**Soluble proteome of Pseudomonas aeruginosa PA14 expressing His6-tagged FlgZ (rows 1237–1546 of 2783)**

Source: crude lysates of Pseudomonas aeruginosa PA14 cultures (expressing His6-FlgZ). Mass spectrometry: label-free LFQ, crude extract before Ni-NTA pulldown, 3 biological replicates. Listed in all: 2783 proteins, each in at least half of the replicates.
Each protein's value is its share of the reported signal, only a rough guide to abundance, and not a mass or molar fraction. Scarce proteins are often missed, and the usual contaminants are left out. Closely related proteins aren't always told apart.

gene_or_accession	protein_id	protein	abundance (ppm)
PA14_42670	PA14_42670	Putative membrane protein	65
PA14_56080	PA14_56080		65
mnmE	Q02DE1	tRNA modification GTPase MnmE	65
PA14_62260	PA14_62260	Cyclic nucleotide-binding domain-containing protein	65
PA14_07740	PA14_07740		65
PA14_07840	PA14_07840		64
PA14_48200	PA14_48200	Enoyl-CoA hydratase EchA19	64
PA14_23620	PA14_23620		64
PA14_14020	PA14_14020	Putative ornithine cyclodeaminase	64
trmD	Q02RL6	tRNA (guanine-N(1)-)-methyltransferase	64
PA14_19920	PA14_19920	Dihydrolipoamide acetyltransferase component of pyruvate dehydrogenase complex	63
PA14_25440	PA14_25440		63
dxr	Q02RC2	1-deoxy-D-xylulose 5-phosphate reductoisomerase	63
PA14_71450	PA14_71450	Lipoprotein	63
PA14_73120	PA14_73120	Putative periplasmic transport protein	63
PA14_05690	PA14_05690		63
PA14_60120	PA14_60120		62
PA14_40300	PA14_40300	Phosphotransferase system, HPr-related protein	62
PA14_13780	PA14_13780		62
rimO	Q02I76	Ribosomal protein uS12 methylthiotransferase RimO	62
PA14_11680	PA14_11680	Probable two-component regulator	62
PA14_53260	PA14_53260	Tryptophan synthase beta chain-like PALP domain-containing protein	62
PA14_65390	PA14_65390		62
PA14_55710	PA14_55710	Putative lipoate-protein ligase	62
PA14_65590	PA14_65590	ABC-type transport auxiliary lipoprotein component domain-containing protein	62
PA14_02090	PA14_02090	Putative transcriptional regulator, TetR family	62
PA14_69720	PA14_69720	Putative hydrolase	62
PA14_55650	PA14_55650		61
glnD	Q02RD0	Bifunctional uridylyltransferase/uridylyl-removing enzyme	61
selU	Q02KC8	tRNA 2-selenouridine synthase	61
PA14_37770	PA14_37770	Putative hydrolase	61
PA14_41430	PA14_41430		61
betA	Q02DZ0	Oxygen-dependent choline dehydrogenase	61
PA14_25320	PA14_25320		61
PA14_39330	PA14_39330		61
PA14_05770	PA14_05770		61
PA14_34330	PA14_34330	Putative transmembrane protein	61
hemA	Q02G08	Glutamyl-tRNA reductase	60
PA14_62000	PA14_62000		60
PA14_01980	PA14_01980	Putative transcriptional regulator, LysR family	60
PA14_64640	PA14_64640	Putative transcriptional regulator, TetR family	60
PA14_65470	PA14_65470	HDOD domain-containing protein	60
PA14_46250	PA14_46250	Putative SAM-dependent methyltransferase	60
PA14_69010	Q02ED9	UPF0149 protein PA14_69010	60
PA14_01470	PA14_01470	Putative transcriptional regulator	60
PA14_15790	PA14_15790		60
PA14_47820	PA14_47820	Putative transcriptional regulator	59
PA14_21960	PA14_21960	Putative ABC transporter, periplasmic substrate-binding protein	59
recR	Q02K17	Recombination protein RecR	59
PA14_50310	PA14_50310	Possible sugar nucleotidyltransferase	59
PA14_71030	PA14_71030	Putative glycine betaine/L-proline ABC transporter, periplasmic component	59
PA14_29800	PA14_29800	Putative chemotaxis transducer	59
PA14_16830	PA14_16830	DUF4197 domain-containing protein	59
PA14_43190	PA14_43190	Probable oxidoreductase	59
PA14_68980	PA14_68980		59
PA14_50810	PA14_50810	Probable outer membrane protein	59
PA14_26560	PA14_26560	Putative outer membrane protein	59
PA14_04870	PA14_04870	Putative peptidase	58
PA14_66250	PA14_66250		58
PA14_19700	PA14_19700	Putative class II aldolase/adducin domain protein	58
PA14_01970	PA14_01970	Putative RND efflux transporter	58
PA14_31840	PA14_31840	Putative protease	58
PA14_05580	PA14_05580	Nucleotide-diphospho-sugar transferase	58
PA14_01440	PA14_01440	2-hydroxychromene-2-carboxylate isomerase	58
PA14_49520	PA14_49520		58
PA14_68955	PA14_68955	Probable FAD-dependent oxidoreductase	57
PA14_30290	PA14_30290		57
PA14_64740	PA14_64740		57
PA14_12870	PA14_12870		57
PA14_29400	PA14_29400		57
PA14_39780	PA14_39780		57
PA14_68770	PA14_68770		57
PA14_24665	PA14_24665	THUMP domain-containing protein	57
PA14_30450	PA14_30450	Putative transcriptional regulator, LysR family	57
PA14_69910	PA14_69910		57
PA14_40440	PA14_40440	Putative transcriptional regulator, LysR family	57
PA14_35440	PA14_35440		56
PA14_36660	PA14_36660	Putative Zn-dependent alcohol dehydrogenase	56
PA14_24910	PA14_24910		56
PA14_50560	PA14_50560		56
PA14_44740	PA14_44740		56
PA14_27920	PA14_27920		55
ispE	Q02G05	4-diphosphocytidyl-2-C-methyl-D-erythritol kinase	55
PA14_23240	PA14_23240	Putative hydrolase	55
PA14_50840	PA14_50840		55
PA14_69610	PA14_69610		55
PA14_60210	PA14_60210		55
PA14_49540	PA14_49540	ATP-grasp domain-containing protein	55
PA14_61210	PA14_61210		55
hfq	Q02F74	RNA-binding protein Hfq	54
PA14_44980	PA14_44980	Putative transcriptional regulator, TetR family	54
PA14_44490	PA14_44490		54
rplU	Q02GA9	Large ribosomal subunit protein bL21	54
PA14_30070	PA14_30070	Putative secretion system protein	54
PA14_06460	PA14_06460	Putative hydrolase	54
PA14_54510	PA14_54510	Probable two-component response regulator	54
PA14_02300	PA14_02300	Putative short-chain dehydrogenase	54
PA14_00770	PA14_00770	Putative phosphatase	54
PA14_06540	PA14_06540		53
PA14_20780	PA14_20780	Putative sensor histidine kinase/response regulator	53
PA14_40850	PA14_40850		52
PA14_24620	PA14_24620	Uncharacterized protein	52
PA14_68940	PA14_68940	Uncharacterized protein	52
tgt	Q02RX7	Queuine tRNA-ribosyltransferase	52
PA14_72460	PA14_72460		52
rimK	Q02EG7	Probable alpha-L-glutamate ligase	52
nadD	Q02SH3	Probable nicotinate-nucleotide adenylyltransferase	52
PA14_40960	PA14_40960		52
PA14_18080	PA14_18080	Putative transcriptional regulator, TetR family	52
PA14_12140	PA14_12140	Putative transcriptional regulator	52
PA14_35800	PA14_35800	Three-Cys-motif partner protein TcmP	52
PA14_44420	PA14_44420		51
PA14_47550	PA14_47550	Glutathione peroxidase	51
PA14_53980	PA14_53980	2-methylaconitate cis-trans isomerase PrpF	51
PA14_10500	PA14_10500		51
PA14_29760	PA14_29760	Putative chemotaxis transducer	51
PA14_56040	PA14_56040	Putative deacetylase	51
PA14_18150	PA14_18150		51
PA14_42390	PA14_42390		51
PA14_57160	PA14_57160		50
PA14_63070	PA14_63070		50
PA14_13130	PA14_13130	DUF1302 domain-containing protein	50
PA14_16040	PA14_16040		50
PA14_22460	PA14_22460	Putative hydrolase, alpha/beta fold family	50
PA14_25420	PA14_25420	PilZ domain-containing protein	50
ruvB	Q02IC9	Holliday junction branch migration complex subunit RuvB	50
PA14_19860	PA14_19860	Protein SirB1 N-terminal domain-containing protein	50
metE	Q02L76	5-methyltetrahydropteroyltriglutamate--homocysteine methyltransferase	50
PA14_49330	PA14_49330	Dienelactone hydrolase domain-containing protein	50
PA14_46300	PA14_46300	Putative O-methyltransferase	50
PA14_20590	PA14_20590		50
ubiD	Q02EC7	3-octaprenyl-4-hydroxybenzoate carboxy-lyase	50
dppD	A0A0H2ZGN6	Di/tripeptide transport ATP-binding protein DppD	50
PA14_27470	PA14_27470	Putative zinc carboxypeptidase	50
PA14_18230	PA14_18230		49
PA14_66150	PA14_66150	GNAT family N-acetyltransferase	49
PA14_45800	PA14_45800		49
PA14_43520	PA14_43520	DUF4892 domain-containing protein	49
PA14_25220	PA14_25220	Peptidoglycan-binding protein CsiV	49
PA14_34960	PA14_34960		49
PA14_49390	PA14_49390		49
PA14_12740	PA14_12740	DUF2076 domain-containing protein	49
PA14_08520	PA14_08520		49
PA14_38500	PA14_38500	Putative transcriptional regulator, IclR family	49
PA14_09530	PA14_09530		49
PA14_52130	PA14_52130	Chain-length determining protein	49
PA14_16130	PA14_16130	Putative carnitine dehydratase	49
PA14_04520	PA14_04520	DUF2868 domain-containing protein	49
PA14_19900	PA14_19900	Pyruvate dehydrogenase E1 component subunit alpha	49
PA14_66560	PA14_66560		49
PA14_56730	PA14_56730	Saccharopine dehydrogenase NADP binding domain-containing protein	49
PA14_61890	PA14_61890	Protein TonB	48
PA14_16020	PA14_16020	Bacteriophage N4 adsorption protein B	48
PA14_05600	PA14_05600	Bifunctional (P)ppGpp synthetase/guanosine-3',5'-bis(Diphosphate) 3'-pyrophosphohydrolase	48
PA14_65080	PA14_65080		48
yidC	Q02DE0	Membrane protein insertase YidC	48
PA14_66640	PA14_66640		48
PA14_50610	PA14_50610	Probable short-chain dehydrogenase	48
PA14_25590	PA14_25590	Putative hydrolase	48
PA14_61360	PA14_61360	Putative acetyltransferase	48
PA14_29460	PA14_29460		48
PA14_12780	PA14_12780	Probable two-component response regulator	48
PA14_60270	PA14_60270	Putative Glycine/D-amino acid oxidases	48
PA14_21640	PA14_21640	Putative oxidoreductase, short chain dehydrogenase/reductase	47
PA14_33420	PA14_33420	Putative hydrolase	47
mutM	Q02U58	Formamidopyrimidine-DNA glycosylase	47
prmA	Q02FH0	Ribosomal protein L11 methyltransferase	47
arnA	Q02R25	Bifunctional polymyxin resistance protein ArnA	47
PA14_52930	PA14_52930	Probable transcriptional regulator	47
PA14_16150	PA14_16150	Putative phage shock protein	47
PA14_05480	PA14_05480	Tryptophan 2-monooxygenase	47
PA14_49280	PA14_49280	Probable transglycolase	47
PA14_63310	PA14_63310		47
PA14_23730	PA14_23730	Putative transcriptional regulator lysR family	47
PA14_39520	PA14_39520	Putative hydroxylase large subunit	47
PA14_60230	PA14_60230		46
PA14_46150	PA14_46150	Putative hydrolase	46
dppB	A0A0H2ZGW7	Di/tripeptide transport system permease protein DppB	46
PA14_12840	PA14_12840	Possible acetyltransferase, GNAT family	46
PA14_47460	PA14_47460		46
PA14_18610	PA14_18610		46
PA14_11560	PA14_11560		46
PA14_22670	PA14_22670		46
PA14_69070	PA14_69070		46
PA14_33990	PA14_33990	Probable ClpA/B-type protease	46
PA14_27810	PA14_27810		45
PA14_18630	PA14_18630		45
psd	Q02F61	Phosphatidylserine decarboxylase proenzyme	45
PA14_65720	PA14_65720	Putative lipoprotein	45
PA14_55890	PA14_55890		45
PA14_50330	PA14_50330	Methyltransferase domain-containing protein	45
PA14_45280	PA14_45280		45
PA14_14860	PA14_14860	HTH cro/C1-type domain-containing protein	45
queA	Q02RX8	S-adenosylmethionine:tRNA ribosyltransferase-isomerase	45
PA14_14660	PA14_14660		45
PA14_72690	PA14_72690	Putative glutamine synthetase	44
PA14_66400	PA14_66400		44
PA14_21070	PA14_21070	Putative MerR-family transcriptional regulator	44
PA14_41710	PA14_41710	Putative membrain protein	44
PA14_70100	PA14_70100	Putative Glycine/D-amino acid oxidase	44
PA14_08340	PA14_08340		44
PA14_31470	PA14_31470	Putative acyl-CoA synthetases (AMP-forming)	44
PA14_52740	PA14_52740		44
hemH	Q02G19	Ferrochelatase	44
PA14_56850	PA14_56850	Putative lipoprotein	44
PA14_02200	PA14_02200		43
gluQ	Q02FU9	Glutamyl-Q tRNA(Asp) synthetase	43
PA14_61150	PA14_61150	Putative oxidoreductase	43
PA14_22760	PA14_22760		43
PA14_50630	PA14_50630	Lipoprotein	43
bioD	Q02TR2	ATP-dependent dethiobiotin synthetase BioD	43
PA14_22270	PA14_22270	Possible recombinase	43
PA14_25760	PA14_25760		43
PA14_02180	PA14_02180		43
PA14_49340	PA14_49340		43
PA14_58030	PA14_58030		43
PA14_67510	PA14_67510		43
PA14_35890	PA14_35890	Putative aminotransferase	42
PA14_49790	PA14_49790	Probable transcriptional regulator	42
PA14_66670	PA14_66670		42
PA14_46120	PA14_46120		42
PA14_72430	PA14_72430	Putative hydrolase	42
rsmJ	Q02RF2	Ribosomal RNA small subunit methyltransferase J	42
PA14_26510	PA14_26510		42
PA14_26880	PA14_26880	Putative transcriptional regulator, LysR family	42
PA14_25670	PA14_25670		42
PA14_37270	PA14_37270		42
PA14_25710	PA14_25710		42
PA14_16930	PA14_16930		42
PA14_30840	PA14_30840	histidine kinase	42
PA14_31660	PA14_31660	Putative acetyltransferase	41
PA14_13010	PA14_13010	Methionine ABC transporter substrate-binding protein	41
PA14_16710	PA14_16710		41
PA14_70810	PA14_70810		41
PA14_58840	PA14_58840	DUF1780 domain-containing protein	41
pyrD	Q02PL5	Dihydroorotate dehydrogenase (quinone)	41
PA14_60990	PA14_60990		41
rsmC	Q02G49	Ribosomal RNA small subunit methyltransferase C	41
PA14_72870	PA14_72870	Putative glutamate-1-semialdehyde aminotransferase	41
PA14_41500	PA14_41500	Putative lyase	41
PA14_66850	PA14_66850		41
PA14_43340	PA14_43340		41
PA14_14230	PA14_14230	Putative periplasmic transport protein	41
PA14_30570	PA14_30570		41
PA14_13650	PA14_13650	Putative sugar phosphatase	41
PA14_68500	PA14_68500		41
PA14_13500	PA14_13500	Putative D-isomer specific 2-hydroxyacid dehydroge	41
rpsL	Q02T85	Small ribosomal subunit protein uS12	41
PA14_44340	PA14_44340		41
PA14_45470	PA14_45470	Putative glutathione S-transferase	41
PA14_30430	PA14_30430	Thiosulfate sulfurtransferase	40
trmA	Q02FV3	tRNA/tmRNA (uracil-C(5))-methyltransferase	40
PA14_26480	PA14_26480		40
PA14_53430	PA14_53430		40
PA14_52270	PA14_52270		40
PA14_44370	PA14_44370		40
PA14_70670	PA14_70670		40
PA14_06620	PA14_06620	3-methylmercaptopropionyl-CoA dehydrogenase	40
PA14_30440	PA14_30440	Putative enzyme	40
PA14_15710	PA14_15710	DUF2239 family protein	40
PA14_39945	PA14_39945		40
PA14_23540	PA14_23540		40
PA14_04820	PA14_04820	Putative transcriptional regulator, TetR family	40
PA14_26700	PA14_26700	Putative acyl-CoA dehydrogenase	40
eutC	Q02SJ2	Ethanolamine ammonia-lyase small subunit	40
PA14_68210	PA14_68210		40
bpt	Q02NB0	Aspartate/glutamate leucyltransferase	40
PA14_34830	PA14_34830	Putative regulatory protein	40
PA14_14800	PA14_14800		39
PA14_69440	PA14_69440		39
PA14_02650	PA14_02650	Putative malonate utilization transcriptional regulator	39
PA14_59130	PA14_59130	TIGR03761 family integrating conjugative element protein	39
PA14_15100	PA14_15100	Putative peptidase	39
PA14_09230	PA14_09230		39
PA14_67470	PA14_67470	DUF924 domain-containing protein	39
PA14_42700	PA14_42700		39
PA14_51320	PA14_51320	Putative beta-barrel assembly-enhancing protease	39
PA14_66320	PA14_66320	cyclic-guanylate-specific phosphodiesterase	39
PA14_36300	PA14_36300	Putative transcriptional regulator, TetR family	39
sfsA	Q02FV2	Sugar fermentation stimulation protein homolog	39
PA14_25000	PA14_25000		39
PA14_72700	PA14_72700	Putative N-formylglutamate amidohydrolase	39
PA14_25550	PA14_25550		39
PA14_49630	PA14_49630	Probable transcriptional regulator	39
PA14_45460	PA14_45460	Putative transcriptional regulator	39
PA14_13990	PA14_13990	Putative amino acid ABC transporter	38
PA14_15870	PA14_15870	Putative acetyltransferase	38
rpsE	Q02T63	Small ribosomal subunit protein uS5	38
PA14_19210	PA14_19210	Putative dihydrofolate reductase	38
PA14_04660	PA14_04660	Putative signal transduction histidine kinase	38
PA14_00940	PA14_00940	Type VI secretion system baseplate subunit TssK	38
PA14_36670	PA14_36670	DUF72 domain-containing protein	38
PA14_09210	PA14_09210		38
PA14_51350	PA14_51350		38
PA14_08430	PA14_08430	Uncharacterized AAA domain-containing protein ycf46	38
PA14_45940	PA14_45940		37
PA14_22650	PA14_22650	Putative ABC-type uncharacterized transport system	37
PA14_46960	PA14_46960		37
plsB	Q02RE5	Glycerol-3-phosphate acyltransferase	37
PA14_63280	PA14_63280	Putative transcriptional regulator	37
PA14_36390	PA14_36390	Putative methylase	37
PA14_21010	PA14_21010	Putative FAD-dependent monooxygenase	37
PA14_03870	PA14_03870		37
PA14_46920	PA14_46920		37
PA14_06260	PA14_06260	Putative transcriptional regulator, LysR family	37
PA14_14010	PA14_14010	Putative amino acid oxidase	37
PA14_47490	PA14_47490	Putative enzyme	37
PA14_06480	PA14_06480	Putative hydrolase	37
PA14_57910	PA14_57910		37
PA14_56510	PA14_56510	Lipid/polyisoprenoid-binding YceI-like domain-containing protein	36